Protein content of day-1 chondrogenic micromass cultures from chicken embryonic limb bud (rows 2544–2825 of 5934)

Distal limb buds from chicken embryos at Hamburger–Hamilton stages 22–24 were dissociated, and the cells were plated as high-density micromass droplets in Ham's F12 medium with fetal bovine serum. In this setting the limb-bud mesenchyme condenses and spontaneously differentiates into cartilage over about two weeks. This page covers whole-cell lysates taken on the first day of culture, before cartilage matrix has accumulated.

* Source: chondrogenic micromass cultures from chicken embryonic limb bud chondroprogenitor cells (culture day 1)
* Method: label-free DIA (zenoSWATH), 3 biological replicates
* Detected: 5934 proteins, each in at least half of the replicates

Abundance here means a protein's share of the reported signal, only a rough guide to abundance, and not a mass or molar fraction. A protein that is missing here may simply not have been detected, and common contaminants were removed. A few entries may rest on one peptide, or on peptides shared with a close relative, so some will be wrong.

| Symbol | Description | Amount (ppm) | Found in |
| --- | --- | --- | --- |
| SMAD1 | Mothers against decapentaplegic homolog | 45 | 3/3 |
| RFLNA | Uncharacterized protein | 45 | 3/3 |
| RABGGTA | Geranylgeranyl transferase type-2 subunit alpha | 45 | 3/3 |
| IMPA2 | Inositol-1-monophosphatase | 45 | 3/3 |
| MTHFD2 | Methenyltetrahydrofolate cyclohydrolase | 45 | 3/3 |
| ENOX2 | RRM domain-containing protein | 45 | 3/3 |
| IREB2 | Iron-responsive element-binding protein 2 | 45 | 3/3 |
| CSNK1D | Protein kinase domain-containing protein | 45 | 3/3 |
| PDXK | Pyridoxal kinase | 45 | 3/3 |
| CDC23 | TPR_REGION domain-containing protein | 45 | 3/3 |
| ASH2L | B30.2/SPRY domain-containing protein | 45 | 3/3 |
| PHIP | Uncharacterized protein | 45 | 3/3 |
| ANKLE2 | LEM domain-containing protein | 44 | 3/3 |
| LIN7A | Uncharacterized protein | 44 | 3/3 |
| UTP11 | U3 small nucleolar RNA-associated protein 11 | 44 | 3/3 |
| UAP1L1 | Uncharacterized protein | 44 | 3/3 |
| SFXN2 | Sidoreflexin | 44 | 3/3 |
| UBE2H | UBC core domain-containing protein | 44 | 3/3 |
| MTPAP | Uncharacterized protein | 44 | 3/3 |
| GPC1 | Glypican-1 | 44 | 3/3 |
| BAG1 | BAG family molecular chaperone regulator 1 | 44 | 3/3 |
| DMD | Uncharacterized protein | 44 | 3/3 |
| STIM1 | SAM domain-containing protein | 44 | 3/3 |
| FOXK2 | Uncharacterized protein | 44 | 3/3 |
| RCJMB04_1i17 | WD repeat-containing protein 75 second beta-propeller domain-containing protein | 44 | 3/3 |
| Q9W6N3 | Mothers against decapentaplegic homolog | 44 | 3/3 |
| UBQLN4 | Uncharacterized protein | 44 | 3/3 |
| UNC45A | TPR_REGION domain-containing protein | 44 | 3/3 |
| CASP8 | Uncharacterized protein | 44 | 3/3 |
| DCX | Doublecortin | 44 | 3/3 |
| NOV | Uncharacterized protein | 44 | 3/3 |
| UTP14A | Uncharacterized protein | 44 | 3/3 |
| WDHD1 | Uncharacterized protein | 44 | 3/3 |
| ANKHD1 | ANK_REP_REGION domain-containing protein | 44 | 3/3 |
| LOC107057310 | Uncharacterized protein | 44 | 3/3 |
| ATF2 | Cyclic AMP-dependent transcription factor ATF-2 | 44 | 3/3 |
| HMGCL | 3-hydroxy-3-methylglutarate-CoA lyase | 44 | 3/3 |
| C7H2ORF47 | Uncharacterized protein | 44 | 3/3 |
| MTX2 | Uncharacterized protein | 44 | 3/3 |
| NAPG | Uncharacterized protein | 44 | 3/3 |
| STEAP3 | Uncharacterized protein | 44 | 2/3 |
| POLR1A | DNA-directed RNA polymerase subunit | 44 | 3/3 |
| PSMF1 | Proteasome inhibitor PI31 subunit | 44 | 3/3 |
| NCAPH | Condensin complex subunit 2 | 44 | 3/3 |
| LOC101750560 | Uncharacterized protein | 44 | 3/3 |
| V9GVQ0 | HECT, UBA and WWE domain containing 1, E3 ubiquitin protein ligase | 44 | 3/3 |
| PPP6R2 | Uncharacterized protein | 44 | 3/3 |
| LOC407092 | UBA domain-containing protein | 44 | 3/3 |
| A0A3Q2U0J4 | Uncharacterized protein | 43 | 3/3 |
| MRPL35 | 39S ribosomal protein L35, mitochondrial | 43 | 3/3 |
| NDC1 | Nucleoporin NDC1 | 43 | 3/3 |
| CDK5RAP3 | Uncharacterized protein | 43 | 3/3 |
| SCD5 | FA_desaturase domain-containing protein | 43 | 3/3 |
| RCJMB04_6n9 | SERPIN domain-containing protein | 43 | 3/3 |
| EXOSC9 | Exosome complex component RRP45 | 43 | 3/3 |
| ERI1 | SAP domain-containing protein | 43 | 3/3 |
| A0A3Q2U3S6 | Protoporphyrinogen oxidase | 43 | 3/3 |
| ADGRG6 | Uncharacterized protein | 43 | 3/3 |
| COA7 | Uncharacterized protein | 43 | 3/3 |
| LOC101749352 | Maestro heat like repeat family member 1 | 43 | 3/3 |
| GALNT1 | Polypeptide N-acetylgalactosaminyltransferase | 43 | 3/3 |
| NCBP3 | Nuclear cap-binding protein subunit 3 | 43 | 3/3 |
| TUBGCP2 | Gamma-tubulin complex component | 43 | 3/3 |
| ADAM10 | Disintegrin and metalloproteinase domain-containing protein 10 | 43 | 3/3 |
| GPX4 | Glutathione peroxidase | 43 | 3/3 |
| NAGA | Alpha-galactosidase | 43 | 3/3 |
| ACSF2 | Uncharacterized protein | 43 | 3/3 |
| MPHOSPH6 | Uncharacterized protein | 43 | 3/3 |
| PACS2 | Uncharacterized protein | 43 | 3/3 |
| MRPL43 | L51_S25_CI-B8 domain-containing protein | 43 | 3/3 |
| ECHDC3 | Uncharacterized protein | 43 | 3/3 |
| CKS1B | Cyclin-dependent kinases regulatory subunit | 43 | 3/3 |
| NFYA | Nuclear transcription factor Y subunit | 43 | 3/3 |
| AK4 | Nucleoside-diphosphate kinase | 43 | 3/3 |
| WNT5A | Protein Wnt | 43 | 3/3 |
| SUGP2 | Uncharacterized protein | 43 | 3/3 |
| LOC772271 | Aldo_ket_red domain-containing protein | 43 | 3/3 |
| GNS | N-acetylglucosamine-6-sulfatase | 43 | 3/3 |
| APP | Amyloid-beta A4 protein | 43 | 3/3 |
| GLCE | Heparosan-N-sulfate-glucuronate 5-epimerase | 43 | 3/3 |
| CTCF | Transcriptional repressor CTCF | 43 | 3/3 |
| JAM3 | Uncharacterized protein | 43 | 3/3 |
| Cdk5 | Cyclin-dependent kinase 5 | 43 | 3/3 |
| A0A1D5PDV1 | Transportin 3 | 43 | 3/3 |
| RMDN1 | Uncharacterized protein | 43 | 3/3 |
| cUre-B1 | Transcription factor Ure-B1 | 43 | 3/3 |
| GOLGA4 | GRIP domain-containing protein | 43 | 3/3 |
| A0A1D5PZ75 | Sulfite oxidase | 43 | 3/3 |
| KLHL41 | BTB domain-containing protein | 43 | 3/3 |
| IPO11 | Importin N-terminal domain-containing protein | 43 | 3/3 |
| SNX4 | PX domain-containing protein | 43 | 3/3 |
| NLE1 | Notchless protein homolog 1 | 43 | 3/3 |
| DHTKD1 | Oxoglutarate dehydrogenase (succinyl-transferring) | 43 | 3/3 |
| EFL1 | Tr-type G domain-containing protein | 43 | 3/3 |
| RCJMB04_24j12 | Torsin | 42 | 3/3 |
| SUN1 | SUN domain-containing protein | 42 | 3/3 |
| NUP58 | Uncharacterized protein | 42 | 3/3 |
| TCF7L2 | HMG box domain-containing protein | 42 | 3/3 |
| SEPTIN8 | Septin | 42 | 3/3 |
| QTRT1 | Queuine tRNA-ribosyltransferase catalytic subunit 1 | 42 | 3/3 |
| VAC14 | Protein VAC14 homolog | 42 | 3/3 |
| C19orf43 | Uncharacterized protein | 42 | 3/3 |
| RCJMB04_21n22 | Sorting nexin-27 | 42 | 3/3 |
| SOAT1 | O-acyltransferase | 42 | 3/3 |
| PPP2R2D | Serine/threonine-protein phosphatase 2A 55 kDa regulatory subunit B | 42 | 3/3 |
| MAP7D3 | Uncharacterized protein | 42 | 3/3 |
| STX18 | Syntaxin-18 | 42 | 3/3 |
| AAMP | WD_REPEATS_REGION domain-containing protein | 42 | 3/3 |
| LOC107051263 | Uncharacterized protein | 42 | 3/3 |
| PGM1 | Uncharacterized protein | 42 | 3/3 |
| AIP | AH receptor-interacting protein | 42 | 3/3 |
| RRM2 | Uncharacterized protein | 42 | 3/3 |
| COPS8 | COP9 signalosome complex subunit 8 | 42 | 3/3 |
| BRMS1L | Breast cancer metastasis-suppressor 1-like protein | 42 | 3/3 |
| LOC107049580 | Uncharacterized protein | 42 | 3/3 |
| SETD3 | Protein-histidine N-methyltransferase | 42 | 3/3 |
| NEXN | Ig-like domain-containing protein | 42 | 3/3 |
| A0A3Q2UBQ4 | TPR_REGION domain-containing protein | 42 | 3/3 |
| TPRKB | Uncharacterized protein | 42 | 3/3 |
| KLHDC4 | Uncharacterized protein | 42 | 3/3 |
| PGAM5 | Uncharacterized protein | 42 | 3/3 |
| TP53BP1 | Uncharacterized protein | 42 | 3/3 |
| GSTK1 | Glutathione S-transferase kappa | 42 | 3/3 |
| P4HA2 | Procollagen-proline 4-dioxygenase | 42 | 3/3 |
| CDC42BPA | Non-specific serine/threonine protein kinase | 42 | 3/3 |
| LRRC40 | Leucine-rich repeat-containing protein 40 | 42 | 3/3 |
| SCPEP1 | Carboxypeptidase | 42 | 3/3 |
| EXOC8 | Exocyst complex component 8 | 42 | 3/3 |
| MED24 | Mediator complex subunit 24 | 42 | 3/3 |
| LSM1 | U6 snRNA-associated Sm-like protein LSm1 | 42 | 3/3 |
| GPR107 | Uncharacterized protein | 42 | 3/3 |
| LAMP2 | Lysosome-associated membrane glycoprotein 2 | 42 | 3/3 |
| SMCHD1 | SMC hinge domain-containing protein | 42 | 3/3 |
| ADAL | A_deaminase domain-containing protein | 42 | 3/3 |
| COQ9 | Ubiquinone biosynthesis protein | 42 | 3/3 |
| Q90994 | Alternatively spliced tenascin 190, 200 and 230 kd variants | 41 | 3/3 |
| ACBD6 | Acyl-CoA-binding domain-containing protein 6 | 41 | 3/3 |
| GORASP1 | Uncharacterized protein | 41 | 3/3 |
| NOA1 | G domain-containing protein | 41 | 3/3 |
| ALG6 | Alpha-1,3-glucosyltransferase | 41 | 3/3 |
| MRPL14 | Uncharacterized protein | 41 | 3/3 |
| KDM5B | [Histone H3]-trimethyl-L-lysine(4) demethylase | 41 | 3/3 |
| DHRS7B | Uncharacterized protein | 41 | 3/3 |
| FCF1 | PINc domain-containing protein | 41 | 3/3 |
| DAB2 | PID domain-containing protein | 41 | 3/3 |
| LOC107050955 | SH3 domain-containing protein | 41 | 3/3 |
| GOLGA3 | Uncharacterized protein | 41 | 3/3 |
| RFTN2 | Uncharacterized protein | 41 | 3/3 |
| PSMD9 | PDZ domain-containing protein | 41 | 3/3 |
| ZFHX4 | Zinc finger homeobox protein 4 | 41 | 3/3 |
| A0A3Q3A4C6 | Uncharacterized protein | 41 | 3/3 |
| POLR1E | Uncharacterized protein | 41 | 3/3 |
| SCAMP3 | Secretory carrier-associated membrane protein | 41 | 3/3 |
| DPAGT1 | GlcNAc-1-P transferase | 41 | 3/3 |
| CYP27C1 | Uncharacterized protein | 41 | 3/3 |
| RCJMB04_11i7 | Ubiquitin carboxyl-terminal hydrolase | 41 | 3/3 |
| NUBP1 | Cytosolic Fe-S cluster assembly factor NUBP1 | 41 | 3/3 |
| NID1 | Uncharacterized protein | 41 | 3/3 |
| RCJMB04_11g9 | Plus3 domain-containing protein | 41 | 3/3 |
| RBP5 | Uncharacterized protein | 41 | 3/3 |
| PPP1R12A | Protein phosphatase 1 regulatory subunit | 41 | 3/3 |
| SOX5 | HMG box domain-containing protein | 41 | 3/3 |
| TAF6 | TAF domain-containing protein | 41 | 3/3 |
| UBE2D1 | UBC core domain-containing protein | 41 | 3/3 |
| RELA | Transcription factor p65 | 41 | 3/3 |
| KIF3A | Kinesin-like protein | 41 | 3/3 |
| NCSTN | Nicastrin | 41 | 3/3 |
| TCF7L1 | HMG box domain-containing protein | 41 | 3/3 |
| PRKD1 | Serine/threonine-protein kinase | 41 | 3/3 |
| RBP14L | HMA domain-containing protein | 41 | 3/3 |
| MAPRE3 | Uncharacterized protein | 41 | 3/3 |
| TTYH3 | Protein tweety homolog | 41 | 3/3 |
| A0A3Q2U2F9 | Uncharacterized protein | 41 | 3/3 |
| GIT2 | Uncharacterized protein | 41 | 3/3 |
| RAB3GAP1 | Rab3 GTPase-activating protein catalytic subunit | 41 | 3/3 |
| C8orf59 | Ribosomal biogenesis factor | 41 | 3/3 |
| ADNP | Uncharacterized protein | 41 | 3/3 |
| SEC23IP | Uncharacterized protein | 41 | 3/3 |
| PCK2 | Phosphoenolpyruvate carboxykinase (GTP) | 41 | 3/3 |
| RBM15B | Uncharacterized protein | 41 | 3/3 |
| MAU2 | Cohesin loading complex subunit SCC4 homolog | 41 | 3/3 |
| RAB24 | Uncharacterized protein | 40 | 3/3 |
| RAB43 | Uncharacterized protein | 40 | 3/3 |
| A0A1D5PMZ2 | TPR_REGION domain-containing protein | 40 | 3/3 |
| GXYLT1 | Glucoside xylosyltransferase 1 | 40 | 3/3 |
| RPAP3 | RNA polymerase II-associated protein 3 | 40 | 3/3 |
| NUDT1 | Nudix hydrolase domain-containing protein | 40 | 3/3 |
| RSL24D1 | TRASH domain-containing protein | 40 | 3/3 |
| LHPP | Uncharacterized protein | 40 | 3/3 |
| DHX8 | RNA helicase | 40 | 3/3 |
| RASAL3 | Uncharacterized protein | 40 | 3/3 |
| LOC424109 | Uncharacterized protein | 40 | 3/3 |
| CEP170 | FHA domain-containing protein | 40 | 3/3 |
| CDC34 | UBC core domain-containing protein | 40 | 3/3 |
| BBOX1 | Gamma-butyrobetaine hydroxylase | 40 | 3/3 |
| CEP135 | Uncharacterized protein | 40 | 3/3 |
| WDR4 | tRNA (guanine-N(7)-)-methyltransferase non-catalytic subunit WDR4 | 40 | 3/3 |
| A0A3Q2TS99 | Uncharacterized protein | 40 | 3/3 |
| PCYOX1 | Prenylcys_lyase domain-containing protein | 40 | 3/3 |
| Q6YMW3 | Spindlin | 40 | 3/3 |
| ROCK1 | Rho-associated protein kinase 2 | 40 | 3/3 |
| POLA1 | DNA polymerase | 40 | 3/3 |
| INTS13 | Uncharacterized protein | 40 | 3/3 |
| SAP130 | Histone deacetylase complex subunit SAP130 | 40 | 3/3 |
| CREBBP | Histone acetyltransferase | 40 | 3/3 |
| A0A1D5PLQ2 | FIP1-like 1 protein | 40 | 3/3 |
| INTS6 | VWFA domain-containing protein | 40 | 3/3 |
| BCKDHA | 2-oxoisovalerate dehydrogenase subunit alpha | 40 | 3/3 |
| CD63 | Tetraspanin | 40 | 3/3 |
| FARS2 | Phenylalanyl-tRNA synthetase | 40 | 3/3 |
| NKRF | Uncharacterized protein | 40 | 3/3 |
| SEPSECS | O-phosphoseryl-tRNA(Sec) selenium transferase | 40 | 3/3 |
| UBQLN1 | Ubiquitin-like domain-containing protein | 40 | 3/3 |
| UGGT2 | Uncharacterized protein | 40 | 3/3 |
| TMEM30A | Cell cycle control protein | 40 | 3/3 |
| NFU1 | NFU1 iron-sulfur cluster scaffold homolog, mitochondrial | 40 | 3/3 |
| SFXN4 | Uncharacterized protein | 40 | 3/3 |
| BICD2 | Uncharacterized protein | 40 | 3/3 |
| ZMYM4 | Uncharacterized protein | 40 | 3/3 |
| MCAT | PKS_AT domain-containing protein | 40 | 3/3 |
| STX12 | t-SNARE coiled-coil homology domain-containing protein | 40 | 3/3 |
| COQ7 | 5-demethoxyubiquinone hydroxylase, mitochondrial | 40 | 3/3 |
| SAP30BP | Uncharacterized protein | 40 | 3/3 |
| MAPK14 | Mitogen-activated protein kinase | 40 | 3/3 |
| LOC107050018 | Ribonuclease | 40 | 3/3 |
| NELFA | HDAg domain-containing protein | 39 | 3/3 |
| MIA2 | Uncharacterized protein | 39 | 3/3 |
| ACOT7 | Uncharacterized protein | 39 | 3/3 |
| A0A3Q2UFU4 | Uncharacterized protein | 39 | 3/3 |
| LOC107050990 | Uncharacterized protein | 39 | 3/3 |
| PDCD4 | Programmed cell death protein 4 | 39 | 3/3 |
| POLR2I | DNA-directed RNA polymerase subunit | 39 | 3/3 |
| CTNNA2 | Alpha N-catenin | 39 | 3/3 |
| ZMYND8 | Uncharacterized protein | 39 | 3/3 |
| ALG5 | Dolichyl-phosphate beta-glucosyltransferase | 39 | 3/3 |
| WDR92 | WD_REPEATS_REGION domain-containing protein | 39 | 3/3 |
| STX5 | t-SNARE coiled-coil homology domain-containing protein | 39 | 3/3 |
| ARHGEF7 | Uncharacterized protein | 39 | 3/3 |
| PHF2 | Uncharacterized protein | 39 | 3/3 |
| DPY19L1 | Uncharacterized protein | 39 | 3/3 |
| NUDT14 | Nudix hydrolase domain-containing protein | 39 | 3/3 |
| NPTN | Uncharacterized protein | 39 | 3/3 |
| PACSIN3 | Uncharacterized protein | 39 | 3/3 |
| PTRHD1 | Aminoacyl-tRNA hydrolase | 39 | 3/3 |
| ACTR10 | Uncharacterized protein | 39 | 3/3 |
| CDC42EP1 | CRIB domain-containing protein | 39 | 3/3 |
| ASCC1 | KH domain-containing protein | 39 | 3/3 |
| SUN2 | SUN domain-containing protein | 39 | 3/3 |
| BICD1 | Uncharacterized protein | 39 | 3/3 |
| RUFY1 | Uncharacterized protein | 39 | 3/3 |
| COG6 | Conserved oligomeric Golgi complex subunit 6 | 39 | 3/3 |
| ELMO1 | ELMO domain-containing protein | 39 | 3/3 |
| COX7A2 | Uncharacterized protein | 39 | 3/3 |
| RCJMB04_7c2 | Receptor interacting serine/threonine kinase 1 | 39 | 3/3 |
| MOB4 | MOB-like protein phocein | 39 | 3/3 |
| MRPL54 | Uncharacterized protein | 39 | 3/3 |
| IPO13 | Importin-13 | 39 | 3/3 |
| ALAD | Delta-aminolevulinic acid dehydratase | 39 | 3/3 |
| CSNK2A2 | Protein kinase domain-containing protein | 39 | 3/3 |
| NOL7 | NUC129 domain-containing protein | 39 | 3/3 |
| MTOR | Serine/threonine-protein kinase TOR | 39 | 3/3 |
| PDP1 | PPM-type phosphatase domain-containing protein | 39 | 3/3 |
| MRPL22 | 39S ribosomal protein L22, mitochondrial | 39 | 3/3 |
| INTS2 | Integrator complex subunit 2 | 39 | 3/3 |
| PELO | Protein pelota homolog | 39 | 3/3 |
| SEC16A | Protein transport protein sec16 | 39 | 3/3 |
| DNAJC19 | J domain-containing protein | 39 | 3/3 |
| HMGN1 | Uncharacterized protein | 38 | 3/3 |
| LOC776273 | 1-phosphatidylinositol 4,5-bisphosphate phosphodiesterase gamma | 38 | 3/3 |
| LRBA | Uncharacterized protein | 38 | 3/3 |
| CCNYL1 | CYCLIN domain-containing protein | 38 | 3/3 |
| SPEN | Uncharacterized protein | 38 | 3/3 |
| MRPL41 | Uncharacterized protein | 38 | 3/3 |
| A0A3Q2UEQ5 | Fission, mitochondrial 1 | 38 | 3/3 |
| BDH2 | Uncharacterized protein | 38 | 3/3 |
| WDR74 | WD_REPEATS_REGION domain-containing protein | 38 | 3/3 |
| FAM114A2 | Uncharacterized protein | 38 | 3/3 |
| FBLN1 | Fibulin-1 | 38 | 3/3 |
| PIP4K2B | PIPK domain-containing protein | 38 | 3/3 |
| MED1 | Mediator of RNA polymerase II transcription subunit 1 | 38 | 3/3 |
| MTA3 | Uncharacterized protein | 38 | 3/3 |
| TNFAIP8L1 | Uncharacterized protein | 38 | 3/3 |